Title: Transmembrane protein 50B (TMEM50B) in Homo sapiens

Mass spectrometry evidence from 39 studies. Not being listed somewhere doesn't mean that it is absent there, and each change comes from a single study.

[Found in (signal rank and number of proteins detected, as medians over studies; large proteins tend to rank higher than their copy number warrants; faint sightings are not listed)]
- jejunal enteroids  #1400 of 6700 (1 study)
- jejunal mucosa  #2000 of 6400 (1 study)
- sperm  #1800 of 5000 (3 studies, 1600 to 2100)
- LS174T cells  #2200 of 6000 (1 study)
- occipital artery  #1900 of 4200 (1 study)
- skin organoid epidermis  #2400 of 7100 (1 study)
- blood  #1900 of 3400 (1 study)
- temporal artery  #2100 of 4200 (1 study)
- jejunal enterocytes  #3100 of 6200 (1 study)
- thoracic aorta  #3500 of 6800 (1 study)
- hepatic stellate cells  #3400 of 6400 (1 study)
- CD4+ T cells  #4100 of 7700 (2 studies, 3900 to 4300)
- hepatocytes  #3400 of 5100 (1 study)
- liver sinusoidal endothelial cells  #4000 of 6800 (1 study)
- MCF7 cells  #4200 of 7400 (2 studies, 3800 to 4600)
- K562 cells  #4200 of 7000 (3 studies, 3000 to 4300)
- H460 cells  #4200 of 6500 (1 study)
- cultured cancer cells  #5100 of 8300 (1 study)
- HepG2 cells  #5200 of 8200 (3 studies, 2500 to 6500)
- ovarian tumor  #5700 of 8900 (1 study)
- HCT116 cells  #5800 of 8300 (1 study)
- iPSC-derived cardiomyocytes  #7400 of 11000 (1 study)

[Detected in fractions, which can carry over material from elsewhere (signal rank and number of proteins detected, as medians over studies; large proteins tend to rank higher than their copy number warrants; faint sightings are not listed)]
- SK-N-AS cells, plasma membrane  #760 of 4400 (1 study)
- ARPE-19 cells, late endosomes  #570 of 2400 (1 study)
- ARPE-19 cells, early endosomes  #650 of 2600 (1 study)
- SK-N-BE(2)-C cells, plasma membrane  #1200 of 4900 (1 study)
- neuroblastoma xenograft, plasma membrane  #1300 of 4500 (1 study)

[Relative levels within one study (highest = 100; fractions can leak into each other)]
- PLC/PRF/5 cells 100, HLF cells 74, HepG2 cells 48, PH5CH hepatocytes 34, down to HuH-6 cells 12
- fractions of MDA-MB-231 cells: motile vesicles 100, large extracellular vesicles 89, blebbisomes 59, small extracellular vesicles 40

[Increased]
- FBL knockdown vs scrambled control, 96 h, in cultured human cells: 1.4× (n=3)
- STM METTL3 inhibitor vs DMSO, in cultured human cells: 1.3× (n=4)
- 5 µM FRB44 vs untreated, in patient-derived GNS166 glioma stem cells cultured as adherent neural stem cell cultures: 2.5× (n=4)
- 5 µM FRB56 vs untreated, in patient-derived GNS166 glioma stem cells cultured as adherent neural stem cell cultures: 1.8× (n=4)
- chronic heat stress 39 °C for 4 days vs 37 °C, Hsp90β knockout, in human HEK293T cells: 5.7× (n=3)
- venetoclax-azacitidine resistant subline vs parental, in human HL-60 acute myeloid leukemia cells: 1.6× (n=4)
- basal-out suspension culture vs Matrigel culture, both in differentiation medium for 6 days, in human jejunal enteroids derived from adult stem cells: 2× (n=4)
- long-term estrogen deprivation vs parental regular medium, in human MCF7 breast cancer cells: 1.5× (n=3)
- 10 µM TBBPA vs DMSO (8 days), in in vitro differentiated human SGBS adipocytes: 1.8× (n=4)

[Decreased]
- FBL knockdown vs scrambled control, 48 h, in cultured human cells: 1.4× (n=3)
- serum starvation (0.01% FBS, 1 day) vs complete medium, in proliferative early-passage human IMR90 lung fibroblasts: 1.6× (n=3)
- 100 nM crenolanib vs DMSO control, in extracellular vesicles secreted by human MOLM-14 acute myeloid leukemia cells: 1.4× (n=3)
- 10 nM crenolanib plus 50 nM HPI-1 vs DMSO control, in extracellular vesicles secreted by human MOLM-14 acute myeloid leukemia cells: 1.4× (n=3)
- 12 h after enzymatic dissociation vs undissociated monolayer, in human induced pluripotent stem cell-derived retinal pigment epithelium monolayers: 1.3× (n=3)
- 48 h after enzymatic dissociation vs undissociated monolayer, in human induced pluripotent stem cell-derived retinal pigment epithelium monolayers: 1.6× (n=3)
- differentiated vs undifferentiated, wild type, in human SH-SY5Y neuroblastoma cells: 2× (n=3)
- temozolomide for 6 days vs untreated, in human U251 glioblastoma cells under continuous temozolomide treatment: 3.6× (n=5)
- temozolomide for 10 days vs untreated, in human U251 glioblastoma cells under continuous temozolomide treatment: 1.7× (n=5)

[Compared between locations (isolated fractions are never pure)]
- MoVes vs small EVs, in extracellular vesicles from human MDA-MB-231 breast cancer cells: 2.6× higher (n=3)
- nucleus vs cytosol, in human neural stem cells: 1.9× higher (n=4)